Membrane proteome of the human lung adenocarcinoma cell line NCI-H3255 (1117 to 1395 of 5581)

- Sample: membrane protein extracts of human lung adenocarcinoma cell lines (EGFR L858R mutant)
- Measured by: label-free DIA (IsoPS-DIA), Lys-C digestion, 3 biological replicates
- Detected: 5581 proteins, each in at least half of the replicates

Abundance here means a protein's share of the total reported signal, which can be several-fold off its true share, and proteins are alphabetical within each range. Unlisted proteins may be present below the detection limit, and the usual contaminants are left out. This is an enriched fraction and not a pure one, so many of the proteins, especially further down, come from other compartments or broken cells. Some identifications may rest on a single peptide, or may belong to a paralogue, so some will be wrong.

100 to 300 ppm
Symbol	Protein id	Protein	Usual location
ANO6	Q4KMQ2	Anoctamin-6	cell membrane
ANTXR2	P58335	Anthrax toxin receptor 2	cell membrane and endoplasmic reticulum
ARHGAP8	P85298	Rho GTPase-activating protein 8	
ARL5B	Q96KC2	ADP-ribosylation factor-like protein 5B	
COA3	Q9Y2R0	Cytochrome c oxidase assembly factor 3 homolog, mitochondrial	mitochondrion
COL15A1	P39059	Collagen alpha-1(XV) chain	secreted and extracellular space
CP	P00450	Ceruloplasmin	secreted
DARS1	P14868	Aspartate--tRNA ligase, cytoplasmic	cytoplasm and cytosol
DLD	P09622	Dihydrolipoyl dehydrogenase, mitochondrial	mitochondrion and nucleus
DNAJA1	P31689	DnaJ homolog subfamily A member 1	membrane and cytoplasm
DNAJB1	P25685	DnaJ homolog subfamily B member 1	cytoplasm and nucleus
DPAGT1	Q9H3H5	UDP-N-acetylglucosamine--dolichyl-phosphate N-acetylglucosaminephosphotransferase	endoplasmic reticulum
EFTUD2	Q15029	116 kDa U5 small nuclear ribonucleoprotein component	nucleus
EIF5	P55010	Eukaryotic translation initiation factor 5	cytoplasm
ERH	P84090	Enhancer of rudimentary homolog	nucleus
EXOC4	Q96A65	Exocyst complex component 4	midbody and midbody ring
FBL	P22087	rRNA 2'-O-methyltransferase fibrillarin	nucleus and nucleolus
FN1	P02751	Fibronectin	secreted and extracellular space
HNRNPUL2	Q1KMD3	Heterogeneous nuclear ribonucleoprotein U-like protein 2	nucleus
HSD17B7	P56937	3-keto-steroid reductase/17-beta-hydroxysteroid dehydrogenase 7	endoplasmic reticulum
KHDRBS1	Q07666	KH domain-containing, RNA-binding, signal transduction-associated protein 1	nucleus and cytoplasm
KLRG2	A4D1S0	Killer cell lectin-like receptor subfamily G member 2	membrane
LRP1	Q07954	Prolow-density lipoprotein receptor-related protein 1	cell membrane and membrane
LRRC8C	Q8TDW0	Volume-regulated anion channel subunit LRRC8C	cell membrane and endoplasmic reticulum
MRPL20	Q9BYC9	Large ribosomal subunit protein bL20m	mitochondrion
NPEPPS	P55786	Puromycin-sensitive aminopeptidase	cytoplasm and cytosol
OCIAD1	Q9NX40	OCIA domain-containing protein 1	endosome
PA2G4	Q9UQ80	Proliferation-associated protein 2G4	cytoplasm and nucleus
PAICS	P22234	Bifunctional phosphoribosylaminoimidazole carboxylase/phosphoribosylaminoimidazole succinocarboxamide synthetase	
PALS2	Q9NZW5	Protein PALS2	membrane
PPA2	Q9H2U2	Inorganic pyrophosphatase 2, mitochondrial	mitochondrion
PYCR2	Q96C36	Pyrroline-5-carboxylate reductase 2	cytoplasm and mitochondrion
RARS1	P54136	Arginine--tRNA ligase, cytoplasmic	cytoplasm and cytosol
SERP2/SERP1	Q8N6R1	Stress-associated endoplasmic reticulum protein 2	membrane and endoplasmic reticulum
SIDT1	Q9NXL6	SID1 transmembrane family member 1	membrane
SLC20A1	Q8WUM9	Sodium-dependent phosphate transporter 1	cell membrane
SLC2A8	Q9NY64	Solute carrier family 2, facilitated glucose transporter member 8	cell membrane and cytoplasmic vesicle membrane
SLC37A3	Q8NCC5	Sugar phosphate exchanger 3	endoplasmic reticulum and lysosome
SPTAN1	Q13813	Spectrin alpha chain, non-erythrocytic 1	cytoplasm and cytoskeleton
ST13	P50502	Hsc70-interacting protein	cytoplasm
TGFBR2	P37173	TGF-beta receptor type-2	cell membrane and membrane raft
TIMMDC1	Q9NPL8	Complex I assembly factor TIMMDC1, mitochondrial	mitochondrion
TMEM222	Q9H0R3	Transmembrane protein 222	membrane and cell projection
TNFRSF21	O75509	Tumor necrosis factor receptor superfamily member 21	cell membrane
UGGT1	Q9NYU2	UDP-glucose:glycoprotein glucosyltransferase 1	endoplasmic reticulum
UNC93B1	Q9H1C4	Protein unc-93 homolog B1	endoplasmic reticulum and endosome
ZFYVE1	Q9HBF4	Zinc finger FYVE domain-containing protein 1	Golgi and endoplasmic reticulum

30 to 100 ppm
Gene name	Accession	Protein name	Usual location
ABCB7	O75027	Iron-sulfur clusters transporter ABCB7, mitochondrial	mitochondrion
ABCD3	P28288	ATP-binding cassette sub-family D member 3	peroxisome
ACAD9	Q9H845	Complex I assembly factor ACAD9, mitochondrial	mitochondrion
ADAM17	P78536	Disintegrin and metalloproteinase domain-containing protein 17	cell membrane
ADAR	P55265	Double-stranded RNA-specific adenosine deaminase	cytoplasm and nucleus
ADGRF1	Q5T601	Adhesion G-protein coupled receptor F1	cell membrane and secreted
AFDN	P55196	Afadin	cell junction and adherens junction
ALG10	Q5BKT4	Dol-P-Glc:Glc(2)Man(9)GlcNAc(2)-PP-Dol alpha-1,2-glucosyltransferase	endoplasmic reticulum
ALG11	Q2TAA5	GDP-Man:Man(3)GlcNAc(2)-PP-Dol alpha-1,2-mannosyltransferase	endoplasmic reticulum
ALG6	Q9Y672	Dolichyl pyrophosphate Man9GlcNAc2 alpha-1,3-glucosyltransferase	endoplasmic reticulum
AP1B1	Q10567	AP-1 complex subunit beta-1	Golgi and cytoplasmic vesicle
AP1G1	O43747	AP-1 complex subunit gamma-1	Golgi and cytoplasmic vesicle
AP2A2	O94973	AP-2 complex subunit alpha-2	cell membrane and membrane
ARF3/ARF1	P61204	ADP-ribosylation factor 3	Golgi and cytoplasm
ARF4	P18085	ADP-ribosylation factor 4	Golgi and membrane
ARFRP1	Q13795	ADP-ribosylation factor-related protein 1	Golgi
ARHGEF2	Q92974	Rho guanine nucleotide exchange factor 2	cytoplasm and cytoskeleton
ARMCX3	Q9UH62	Armadillo repeat-containing X-linked protein 3	mitochondrion and cytoplasm
ARV1	Q9H2C2	Protein ARV1	endoplasmic reticulum
ASNS	P08243	Asparagine synthetase [glutamine-hydrolyzing]	
ATL2	Q8NHH9	Atlastin-2	endoplasmic reticulum
ATP13A3	Q9H7F0	Polyamine-transporting ATPase 13A3	recycling endosome membrane and early endosome membrane
ATP7A	Q04656	Copper-transporting ATPase 1	Golgi and cell membrane
B3GNT7	Q8NFL0	UDP-GlcNAc:betaGal beta-1,3-N-acetylglucosaminyltransferase 7	Golgi
C17orf107	Q6ZR85	Uncharacterized protein C17orf107	
CAP1	Q01518	Adenylyl cyclase-associated protein 1	cell membrane
CCNYL1	Q8N7R7	Cyclin-Y-like protein 1	cell membrane
CD274	Q9NZQ7	Programmed cell death 1 ligand 1	cell membrane and early endosome membrane
CD58	P19256	Lymphocyte function-associated antigen 3	cell membrane
CHSY1	Q86X52	Chondroitin sulfate synthase 1	Golgi and secreted
CKAP5	Q14008	Cytoskeleton-associated protein 5	cytoplasm and cytoskeleton
CLDN1	O95832	Claudin-1	cell junction and tight junction
CLIC4	Q9Y696	Chloride intracellular channel protein 4	cytoplasm and cytoskeleton
CNTN1	Q12860	Contactin-1	cell membrane
COA1	Q9GZY4	Cytochrome c oxidase assembly factor 1 homolog	mitochondrion
COPB1	P53618	Coatomer subunit beta	cytoplasm and Golgi
COPG1	Q9Y678	Coatomer subunit gamma-1	cytoplasm and Golgi
COX14	Q96I36	Cytochrome c oxidase assembly protein COX14	mitochondrion
CSTB	P04080	Cystatin-B	cytoplasm and nucleus
CTDSP1	Q9GZU7	Carboxy-terminal domain RNA polymerase II polypeptide A small phosphatase 1	nucleus
DDR1	Q08345	Epithelial discoidin domain-containing receptor 1	cell membrane and secreted
DDX17	Q92841	Probable ATP-dependent RNA helicase DDX17	nucleus and nucleolus
DDX24	Q9GZR7	ATP-dependent RNA helicase DDX24	cytoplasm and nucleus
DDX60	Q8IY21	Probable ATP-dependent RNA helicase DDX60	cytoplasm
DECR1	Q16698	2,4-dienoyl-CoA reductase [(3E)-enoyl-CoA-producing], mitochondrial	mitochondrion
DNAJC1	Q96KC8	DnaJ homolog subfamily C member 1	endoplasmic reticulum and nucleus
DNAJC10	Q8IXB1	DnaJ homolog subfamily C member 10	endoplasmic reticulum
DNM2	P50570	Dynamin-2	cytoplasm and cytoskeleton
DNM3	Q9UQ16	Dynamin-3	cytoplasm and cytoskeleton
DOCK9	Q9BZ29	Dedicator of cytokinesis protein 9	endomembrane system
DTYMK	P23919	Thymidylate kinase	
ECH1	Q13011	Delta(3,5)-Delta(2,4)-dienoyl-CoA isomerase, mitochondrial	mitochondrion and peroxisome
EEPD1	Q7L9B9	Endonuclease/exonuclease/phosphatase family domain-containing protein 1	
EHD4	Q9H223	EH domain-containing protein 4	early endosome membrane and recycling endosome membrane
EIF2AK2	P19525	Interferon-induced, double-stranded RNA-activated protein kinase	cytoplasm and nucleus
EIF3B	P55884	Eukaryotic translation initiation factor 3 subunit B	cytoplasm and stress granule
EIF4G2	P78344	Eukaryotic translation initiation factor 4 gamma 2	
ENPP1	P22413	Ectonucleotide pyrophosphatase/phosphodiesterase family member 1	cell membrane and basolateral cell membrane
ETF1	P62495	Eukaryotic peptide chain release factor subunit 1	cytoplasm
ETFDH	Q16134	Electron transfer flavoprotein-ubiquinone oxidoreductase, mitochondrial	mitochondrion
EXTL3	O43909	Exostosin-like 3	endoplasmic reticulum and Golgi
FAS	P25445	Tumor necrosis factor receptor superfamily member 6	cell membrane and membrane raft
GALNT6	Q8NCL4	Polypeptide N-acetylgalactosaminyltransferase 6	Golgi
GARS1	P41250	Glycine--tRNA ligase	cytoplasm and cell projection
GCLC	P48506	Glutamate--cysteine ligase catalytic subunit	
GDI2	P50395	Rab GDP dissociation inhibitor beta	cytoplasm and membrane
GFM1	Q96RP9	Elongation factor G, mitochondrial	mitochondrion
GLS	O94925	Glutaminase kidney isoform, mitochondrial	mitochondrion and cytoplasm
GNAI2	P04899	Guanine nucleotide-binding protein G(i) subunit alpha-2	cytoplasm and cytoskeleton
GOT2	P00505	Aspartate aminotransferase, mitochondrial	mitochondrion and cell membrane
GPR89A/GPR89B	B7ZAQ6	Golgi pH regulator A	Golgi
GPRC5C	Q9NQ84	G-protein coupled receptor family C group 5 member C	cell membrane and cytoplasmic vesicle membrane
GRAMD4	Q6IC98	GRAM domain-containing protein 4	mitochondrion and endoplasmic reticulum
GSPT1	P15170	Eukaryotic peptide chain release factor GTP-binding subunit ERF3A	
GUSB	P08236	Beta-glucuronidase	lysosome
GXYLT1	Q4G148	Glucoside xylosyltransferase 1	membrane
H1-0	P07305	Histone H1.0	nucleus and chromosome
HLA-H	P01893	Putative HLA class I histocompatibility antigen, alpha chain H	cell membrane
HNRNPA3	P51991	Heterogeneous nuclear ribonucleoprotein A3	nucleus
HNRNPL	P14866	Heterogeneous nuclear ribonucleoprotein L	nucleus and nucleoplasm
HNRNPM	P52272	Heterogeneous nuclear ribonucleoprotein M	nucleus and nucleolus
HS6ST2	Q96MM7	Heparan-sulfate 6-O-sulfotransferase 2	membrane
HSD17B11	Q8NBQ5	Estradiol 17-beta-dehydrogenase 11	endoplasmic reticulum and lipid droplet
HSDL1	Q3SXM5	Inactive hydroxysteroid dehydrogenase-like protein 1	mitochondrion
HSP90AA2P	Q14568	Heat shock protein HSP 90-alpha A2	cytoplasm
IER3IP1	Q9Y5U9	Immediate early response 3-interacting protein 1	endoplasmic reticulum
IFNGR1	P15260	Interferon gamma receptor 1	cell membrane
INPP5F	Q9Y2H2	Phosphatidylinositide phosphatase SAC2	membrane and clathrin-coated pit
IPO5	O00410	Importin-5	cytoplasm and nucleus
IST1	P53990	IST1 homolog	cytoplasmic vesicle and cytoplasm
ITM2C	Q9NQX7	Integral membrane protein 2C	lysosome and cell membrane
KDELR3	O43731	ER lumen protein-retaining receptor 3	endoplasmic reticulum and Golgi
KIF5B	P33176	Kinesin-1 heavy chain	cytoplasm and cytoskeleton
KIR3DL1	P43629	Killer cell immunoglobulin-like receptor 3DL1	cell membrane
KPNA4	O00629	Importin subunit alpha-3	cytoplasm and nucleus
LAMA5	O15230	Laminin subunit alpha-5	secreted and extracellular space
LLPH	Q9BRT6	Protein LLP homolog	nucleus and nucleolus
LMBRD2	Q68DH5	G-protein coupled receptor-associated protein LMBRD2	cell membrane
MACO1	Q8N5G2	Macoilin	nucleus and cell projection
MAIP1	Q8WWC4	m-AAA protease-interacting protein 1, mitochondrial	mitochondrion
MAN1C1	Q9NR34	Mannosyl-oligosaccharide 1,2-alpha-mannosidase IC	Golgi
MARK2	Q7KZI7	Serine/threonine-protein kinase MARK2	cell membrane and cytoplasm
MARS1	P56192	Methionine--tRNA ligase, cytoplasmic	cytoplasm and cytosol
MAVS	Q7Z434	Mitochondrial antiviral-signaling protein	mitochondrion and peroxisome
MCM2	P49736	DNA replication licensing factor MCM2	nucleus and chromosome
MCM5	P33992	DNA replication licensing factor MCM5	nucleus and chromosome
MCTP2	Q6DN12	Multiple C2 and transmembrane domain-containing protein 2	membrane
MFN2	O95140	Mitofusin-2	mitochondrion
MFSD3	Q96ES6	Major facilitator superfamily domain-containing protein 3	membrane
MGAT2	Q10469	Alpha-1,6-mannosyl-glycoprotein 2-beta-N-acetylglucosaminyltransferase	Golgi
MGAT5	Q09328	Alpha-1,6-mannosylglycoprotein 6-beta-N-acetylglucosaminyltransferase A	Golgi and secreted
MICOS10	Q5TGZ0	MICOS complex subunit MIC10	mitochondrion
MREG	Q8N565	Melanoregulin	apical cell membrane and melanosome membrane
MRPL37	Q9BZE1	Large ribosomal subunit protein mL37	mitochondrion
MRPL45	Q9BRJ2	Large ribosomal subunit protein mL45	mitochondrion
MTX1	Q13505	Metaxin-1	membrane and mitochondrion
MYBPC3	Q14896	Myosin-binding protein C, cardiac-type	
MYO10	Q9HD67	Unconventional myosin-X	cytoplasm and cytosol
NAPA	P54920	Alpha-soluble NSF attachment protein	cell membrane
NCKAP1	Q9Y2A7	Nck-associated protein 1	cell membrane and cell projection
NDUFA12	Q9UI09	NADH dehydrogenase [ubiquinone] 1 alpha subcomplex subunit 12	mitochondrion
NLRP9	Q7RTR0	NACHT, LRR and PYD domains-containing protein 9	cytoplasm and inflammasome
NME1	P15531	Nucleoside diphosphate kinase A	cytoplasm and nucleus
NOP56	O00567	Nucleolar protein 56	nucleus and nucleolus
NPC2	P61916	NPC intracellular cholesterol transporter 2	secreted and endoplasmic reticulum
ODR4	Q5SWX8	Protein odr-4 homolog	membrane
OSMR	Q99650	Oncostatin-M-specific receptor subunit beta	membrane
PACSIN3	Q9UKS6	Protein kinase C and casein kinase substrate in neurons protein 3	cytoplasm and cell membrane
PDE8A	O60658	High affinity cAMP-specific and IBMX-insensitive 3',5'-cyclic phosphodiesterase 8A	
PEX1	O43933	Peroxisomal ATPase PEX1	cytoplasm and cytosol
PFKP	Q01813	ATP-dependent 6-phosphofructokinase, platelet type	cytoplasm
PHLDA2	Q53GA4	Pleckstrin homology-like domain family A member 2	cytoplasm and membrane
PLA2G4A	P47712	Cytosolic phospholipase A2	cytoplasm and Golgi
PLEC	Q15149	Plectin	cytoplasm and cytoskeleton
PLSCR1	O15162	Phospholipid scramblase 1	cell membrane and nucleus
PPL	O60437	Periplakin	cell junction and desmosome
PRKAG1	P54619	5'-AMP-activated protein kinase subunit gamma-1	
PRPF19	Q9UMS4	Pre-mRNA-processing factor 19	nucleus and nucleoplasm
PRPF8	Q6P2Q9	Pre-mRNA-processing-splicing factor 8	nucleus
PSPH	P78330	Phosphoserine phosphatase	cytoplasm and cytosol
PTPRF	P10586	Receptor-type tyrosine-protein phosphatase F	membrane
PYCR1	P32322	Pyrroline-5-carboxylate reductase 1, mitochondrial	mitochondrion
PYGB	P11216	Glycogen phosphorylase, brain form	
QSOX1	O00391	Sulfhydryl oxidase 1	Golgi and secreted
RAB23	Q9ULC3	Ras-related protein Rab-23	cell membrane and cytoplasm
RAB3D	O95716	Ras-related protein Rab-3D	cell membrane
RAB3GAP2	Q9H2M9	Rab3 GTPase-activating protein non-catalytic subunit	cytoplasm and endoplasmic reticulum
RAB4A	P20338	Ras-related protein Rab-4A	membrane and cytoplasm
RAB4B	P61018	Ras-related protein Rab-4B	cell membrane and early endosome membrane
RAB5A	P20339	Ras-related protein Rab-5A	cell membrane and early endosome membrane
RBMX	P38159	RNA-binding motif protein, X chromosome	nucleus
RECQL	P46063	ATP-dependent DNA helicase Q1	nucleus
REEP3	Q6NUK4	Receptor expression-enhancing protein 3	endoplasmic reticulum
REEP4	Q9H6H4	Receptor expression-enhancing protein 4	endoplasmic reticulum
RER1	O15258	Protein RER1	Golgi
RGS17	Q9UGC6	Regulator of G-protein signaling 17	membrane and synapse
RHOC	P08134	Rho-related GTP-binding protein RhoC	cell membrane and cleavage furrow
RHOT1	Q8IXI2	Mitochondrial Rho GTPase 1	mitochondrion
ROR1	Q01973	Inactive tyrosine-protein kinase transmembrane receptor ROR1	membrane and cell projection
RPS15	P62841	Small ribosomal subunit protein uS19	cytoplasm
RUVBL1	Q9Y265	RuvB-like 1	nucleus and nucleoplasm
SCO1	O75880	Protein SCO1 homolog, mitochondrial	mitochondrion
SDF2L1	Q9HCN8	Stromal cell-derived factor 2-like protein 1	endoplasmic reticulum
SDK1	Q7Z5N4	Protein sidekick-1	cell membrane and synapse
SEL1L	Q9UBV2	Protein sel-1 homolog 1	endoplasmic reticulum
SERPINE2	P07093	Glia-derived nexin	secreted and extracellular space
SF3B3	Q15393	Splicing factor 3B subunit 3	nucleus
SGPP1	Q9BX95	Sphingosine-1-phosphate phosphatase 1	endoplasmic reticulum and cell membrane
SLC15A4	Q8N697	Solute carrier family 15 member 4	lysosome and endosome membrane
SLC16A7	O60669	Monocarboxylate transporter 2	cell membrane and basolateral cell membrane
SLC22A3	O75751	Solute carrier family 22 member 3	cell membrane and apical cell membrane
SLC26A2	P50443	Sulfate transporter	cell membrane and apical cell membrane
SLC35F6	Q8N357	Solute carrier family 35 member F6	mitochondrion and lysosome
SLC4A2	P04920	Anion exchange protein 2	apical cell membrane and basolateral cell membrane
SLC4A7	Q9Y6M7	Sodium bicarbonate cotransporter 3	basolateral cell membrane and apical cell membrane
SLC5A3	P53794	Sodium/myo-inositol cotransporter	apical cell membrane and basolateral cell membrane
SLC67A1	Q96BI1	Solute carrier family 67 member A1	apical cell membrane
SLFN5	Q08AF3	Schlafen family member 5	
SMC2	O95347	Structural maintenance of chromosomes protein 2	nucleus and cytoplasm
SMIM15	Q7Z3B0	Small integral membrane protein 15	membrane
SMIM20	Q8N5G0	Small integral membrane protein 20	mitochondrion and secreted
SNX13	Q9Y5W8	Sorting nexin-13	early endosome membrane
SNX14	Q9Y5W7	Sorting nexin-14	lysosome and late endosome membrane
SQSTM1	Q13501	Sequestosome-1	cytoplasmic vesicle and autophagosome
SRP54	P61011	Signal recognition particle subunit SRP54	nucleus and cytoplasm
SSRP1	Q08945	FACT complex subunit SSRP1	nucleus and nucleolus
ST7	Q9NRC1	Suppressor of tumorigenicity 7 protein	membrane
STEAP3	Q658P3	Metalloreductase STEAP3	endosome membrane
STIP1	P31948	Stress-induced-phosphoprotein 1	cytoplasm and nucleus
STK10	O94804	Serine/threonine-protein kinase 10	cell membrane
STX5	Q13190	Syntaxin-5	endoplasmic reticulum and Golgi
STXBP3	O00186	Syntaxin-binding protein 3	cytoplasm and cytosol
SUB1	P53999	Activated RNA polymerase II transcriptional coactivator p15	nucleus
SYNCRIP	O60506	Heterogeneous nuclear ribonucleoprotein Q	cytoplasm and microsome
SYVN1	Q86TM6	E3 ubiquitin-protein ligase synoviolin	endoplasmic reticulum
TAGLN2	P37802	Transgelin-2	
TAOK1	Q7L7X3	Serine/threonine-protein kinase TAO1	cytoplasm
TARDBP	Q13148	TAR DNA-binding protein 43	nucleus and cytoplasm
TEX261	Q6UWH6	Protein TEX261	membrane
TLR2	O60603	Toll-like receptor 2	membrane and cytoplasmic vesicle
TMEM115	Q12893	Transmembrane protein 115	Golgi
TMEM131	Q92545	Transmembrane protein 131	membrane
TMEM179B	Q7Z7N9	Transmembrane protein 179B	membrane
TMEM192	Q8IY95	Transmembrane protein 192	lysosome and late endosome
TMEM260	Q9NX78	Protein O-mannosyl-transferase TMEM260	endoplasmic reticulum and membrane
TMEM39A	Q9NV64	Transmembrane protein 39A	endoplasmic reticulum
TMEM51	Q9NW97	Transmembrane protein 51	membrane
TMEM70	Q9BUB7	Transmembrane protein 70, mitochondrial	mitochondrion
TMPRSS4	Q9NRS4	Transmembrane protease serine 4	cell membrane and secreted
TNPO1	Q92973	Transportin-1	cytoplasm and nucleus
TOMM40L	Q969M1	Mitochondrial import receptor subunit TOM40B	mitochondrion
TRABD	Q9H4I3	TraB domain-containing protein	
TRIQK	Q629K1	Triple QxxK/R motif-containing protein	endoplasmic reticulum
TSPAN3	O60637	Tetraspanin-3	membrane
TSPAN9	O75954	Tetraspanin-9	membrane
TUBB3	Q13509	Tubulin beta-3 chain	cytoplasm and cytoskeleton
TWNK	Q96RR1	Twinkle mtDNA helicase	mitochondrion
U2AF1	Q01081	Splicing factor U2AF 35 kDa subunit	nucleus
UBA1	P22314	Ubiquitin-like modifier-activating enzyme 1	cytoplasm and mitochondrion
UBXN4	Q92575	UBX domain-containing protein 4	endoplasmic reticulum and nucleus
UPF1	Q92900	Regulator of nonsense transcripts 1	cytoplasm and p-body
UPK3BL1/UPK3BL2	B0FP48	Uroplakin-3b-like protein 1	membrane
USE1	Q9NZ43	Vesicle transport protein USE1	endoplasmic reticulum
UTRN	P46939	Utrophin	postsynaptic cell membrane and cytoplasm
VPS4B	O75351	Vacuolar protein sorting-associated protein 4B	late endosome membrane
VTA1	Q9NP79	Vacuolar protein sorting-associated protein VTA1 homolog	cytoplasm and endosome membrane
WARS1	P23381	Tryptophan--tRNA ligase, cytoplasmic	cytoplasm
WFS1	O76024	Wolframin	endoplasmic reticulum and cytoplasmic vesicle
YWHAG	P61981	14-3-3 protein gamma	cytoplasm and cytosol
ZDHHC6	Q9H6R6	Palmitoyltransferase ZDHHC6	endoplasmic reticulum
ZDHHC9	Q9Y397	Palmitoyltransferase ZDHHC9	endoplasmic reticulum and Golgi
ZW10	O43264	Centromere/kinetochore protein zw10 homolog	cytoplasm and endoplasmic reticulum